Cacng8 Voltage-dependent calcium channel gamma-8 subunit, Mus musculus

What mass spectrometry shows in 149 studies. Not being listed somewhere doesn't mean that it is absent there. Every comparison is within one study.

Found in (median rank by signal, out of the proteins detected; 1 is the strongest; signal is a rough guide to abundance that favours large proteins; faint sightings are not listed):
hippocampal graft (Homo sapiens with Mus musculus): #850 of 7600 (1 study)
frontal cortex: #810 of 5400 (2 studies, 780 to 840)
hippocampus: #720 of 4100 (45 studies, middle half 590 to 960)
medial prefrontal cortex: #670 of 2400 (1 study)
olfactory bulb: #1100 of 5200 (2 studies, 860 to 1300)
cultured hippocampal neurons: #1000 of 4400 (1 study)
dentate gyrus: #1300 of 3800 (2 studies, 1200 to 1400)
striatum: #1500 of 5200 (8 studies, middle half 1300 to 2000)
corpus callosum: #1600 of 5100 (2 studies, 1400 to 1700)
cerebral cortex: #1600 of 5000 (13 studies, middle half 1500 to 2000)
hippocampal CA pyramidal cell layer: #1500 of 3800 (1 study)
hippocampal neurons: #2200 of 7300 (2 studies, 1400 to 3000)
brain: #1900 of 5400 (37 studies, middle half 1500 to 2500)
cortex: #1500 of 3400 (4 studies, 740 to 1700)
prefrontal cortex: #2000 of 5600 (4 studies, 1700 to 2100)
mixed forebrain culture: #1600 of 3300 (1 study)
hypothalamus: #2500 of 6300 (5 studies, 2400 to 3400)
nucleus accumbens: #2200 of 3600 (2 studies, 1300 to 3200)
dentate gyrus granule cell layer: #2300 of 3700 (1 study)
cortico-hippocampal neurons: #2500 of 4000 (1 study)
thalamus: #3900 of 8800 (1 study)
primary neurons: #4100 of 9200 (1 study)
cerebellum: #4000 of 6600 (3 studies, 2700 to 4600)
cortical neurons: #4500 of 6900 (3 studies, 4000 to 5800)
spinal cord stem cell cultures: #5200 of 7700 (1 study)

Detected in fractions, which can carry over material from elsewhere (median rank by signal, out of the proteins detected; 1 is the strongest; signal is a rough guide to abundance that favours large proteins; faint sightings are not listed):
hippocampus, FACS-sorted mossy fiber synaptosomes: #270 of 2400 (1 study)
striatum, synaptic membranes: #350 of 3000 (1 study)
brain, extracellular vesicles: #420 of 3700 (1 study)
hippocampus, P2 membrane fraction: #420 of 2900 (1 study)
hippocampus, synaptosomes: #560 of 4900 (4 studies, 500 to 700)
forebrain, integral membranes: #390 of 1900 (1 study)
prefrontal cortex, synaptic membranes: #490 of 3100 (1 study)
hippocampus, synaptic membranes: #520 of 2900 (1 study)
brain, membranes: #660 of 4300 (2 studies, 640 to 690)
hippocampus, autophagic vesicles: #470 of 1800 (1 study)
striatum, synaptosomes: #1200 of 7800 (1 study)
cerebral cortex, synaptosomes: #1100 of 6400 (2 studies, 880 to 1400)
frontal cortex, synaptosomes: #780 of 2800 (1 study)
synaptosomes: #890 of 3000 (1 study)
brain, synaptoneurosomes: #1100 of 4300 (1 study)
hippocampus, cytosol: #1700 of 7800 (1 study)
cerebral cortex, cytosol: #1900 of 8200 (1 study)
cortical neuron soma, soma: #1700 of 5800 (1 study)
cerebral cortex, synaptoneurosomes: #2300 of 8600 (1 study)

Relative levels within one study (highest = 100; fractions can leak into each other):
liver 100, brain 93, kidney 32
hippocampus 100, cerebral cortex 36, cerebellum 10
brain 100, liver 17, kidney 13
brain 100
hippocampus 100, septum 52, frontal cortex 39, olfactory bulb 36, down to cerebellum 6

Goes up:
4 weeks vs 1 week of age — brain of C57BL/6J mice — 2× (n=9)

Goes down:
chronic restraint stress vs no stress, both on Western diet — frontal cortex of adult male C57BL/6 mice — 2.1× (n=8)

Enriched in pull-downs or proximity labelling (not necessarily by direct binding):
astrocyte TurboID endfoot pull-down vs tdTomato control pull-down, both LPS-injected — streptavidin pull-downs of biotinylated proteins from isolated cortical blood vessels of adult mice with astrocyte-specific AAV expression — quantified only in TurboID LPS (n=3)
PSD95 turboID vs cytosolic turboID — streptavidin pull-downs of biotinylated proteins from mouse cortical neurons — 7.2× (n=2)
PSD95 turboID vs no turboID — streptavidin pull-downs of biotinylated proteins from mouse cortical neurons — 5.8× (n=2)
PSD95 BioID pull-down vs luciferase BioID control — BioID streptavidin pull-downs from cultured mouse cortical neurons — 2.5× (n=3)
PSD95 intrabody-TurboID vs control TurboID, wild-type mice, 1 month — biotinylated proteins captured from hippocampal CA1 pyramidal neurons of mice — 11× (n=4)
PSD95 intrabody-TurboID vs control TurboID, AppNL-G-F mice, 1 month — biotinylated proteins captured from hippocampal CA1 pyramidal neurons of mice — 8.1× (n=4)
PSD95 intrabody-TurboID vs control TurboID, wild-type mice, 6 months — biotinylated proteins captured from hippocampal CA1 pyramidal neurons of mice — 7.1× (n=4)
PSD95 intrabody-TurboID vs control TurboID, AppNL-G-F mice, 6 months — biotinylated proteins captured from hippocampal CA1 pyramidal neurons of mice — 6.1× (n=4); this study has 3 more such comparisons
anti-GluA1 pull-down in wild type vs anti-GluA1 pull-down in Gria1 knockout — anti-GluA1 pull-downs from hippocampal crude synaptosomes of mice — quantified only in GluA1 IP in WT (n=3)
PSD-targeted TurboID vs no TurboID — streptavidin pull-downs from somatosensory cortex of Tlx3-Cre mice (layer 5 IT neurons) — 9.9× (n=2)
PSD-targeted TurboID vs cytoplasmic TurboID — streptavidin pull-downs from somatosensory cortex of Tlx3-Cre mice (layer 5 IT neurons) — 8.5× (n=3)
PSD-targeted TurboID vs no TurboID — streptavidin pull-downs from somatosensory cortex of Sim1-Cre mice (layer 5 PT neurons) — 13× (n=2)
PSD-targeted TurboID vs cytoplasmic TurboID — streptavidin pull-downs from somatosensory cortex of Sim1-Cre mice (layer 5 PT neurons) — 9.6× (n=3)

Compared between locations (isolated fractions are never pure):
cerebellum vs hippocampus, males — Mus musculus synaptic membranes — 2.2× lower (n=4)
cerebellum vs frontal cortex — Mus musculus — 6.2× lower (n=8)
dentate gyrus granule cells vs CA pyramidal cells — Mus musculus — 2.1× lower (n=2)
dorsal spinal cord vs dorsal root ganglia — Mus musculus — quantified only in Spinal cord (n=6)
hippocampus vs cerebral cortex — Mus musculus — 2.5× higher (n=16)
kidney vs brain — Mus musculus — 3× lower (n=2)
kidney vs brain — Mus musculus — 7.7× lower (n=2)
liver vs brain — Mus musculus — 6× lower (n=2)

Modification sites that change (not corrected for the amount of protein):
S237 phosphorylation (Q8VHW2): pilocarpine-induced status epilepticus vs mock treatment, both 4 h after, diazepam given to both — hippocampus of adult male C57BL/6N mice — 1.5× lower (n=4)
S254 phosphorylation (S4R2F1): pilocarpine-induced status epilepticus vs mock treatment, 4 h, both given diazepam — hippocampus of adult male C57BL/6N mice — 2.2× lower (n=4)
S264 phosphorylation (S4R2F1): P301S (PS19) tauopathy model vs wild type — brain (anterior left hemisphere) of mice — 1.6× higher (n=4)
S264 phosphorylation (Q8VHW2): pilocarpine-induced status epilepticus vs mock treatment, both 4 h after, diazepam given to both — hippocampus of adult male C57BL/6N mice — 1.3× lower (n=4)
S280 phosphorylation (Q8VHW2): high KCl (56 mM, 5 min) vs low KCl (5.6 mM, 5 min) — cultured hippocampal neurons from mouse embryos (DIV21) — 3.9× higher (n=4)
S284 phosphorylation (Q8VHW2): pilocarpine-induced status epilepticus vs mock treatment, both 4 h after, diazepam given to both — hippocampus of adult male C57BL/6N mice — 1.9× higher (n=4)
S357 phosphorylation (Q8VHW2): high KCl (56 mM, 5 min) vs low KCl (5.6 mM, 5 min) — cultured hippocampal neurons from mouse embryos (DIV21) — 1.8× lower (n=4)
S358 phosphorylation (Q8VHW2): TrkC D240A;D242A knock-in vs wild type — hippocampus of 4-week-old mice — 1.3× higher (n=4)
S411 phosphorylation (Q8VHW2): high KCl (56 mM, 5 min) vs low KCl (5.6 mM, 5 min) — cultured hippocampal neurons from mouse embryos (DIV21) — 3.2× lower (n=4)
T403 phosphorylation (Q8VHW2): high KCl (56 mM, 5 min) vs low KCl (5.6 mM, 5 min) — cultured hippocampal neurons from mouse embryos (DIV21) — 2.1× lower (n=4)
T413 phosphorylation (Q8VHW2): high KCl (56 mM, 5 min) vs low KCl (5.6 mM, 5 min) — cultured hippocampal neurons from mouse embryos (DIV21) — 2.7× lower (n=4)
T415 phosphorylation (Q8VHW2): high KCl (56 mM, 5 min) vs low KCl (5.6 mM, 5 min) — cultured hippocampal neurons from mouse embryos (DIV21) — 2.1× lower (n=4)
T415 phosphorylation (Q8VHW2): TrkC D240A;D242A knock-in vs wild type — hippocampus of 4-week-old mice — 1.3× higher (n=4)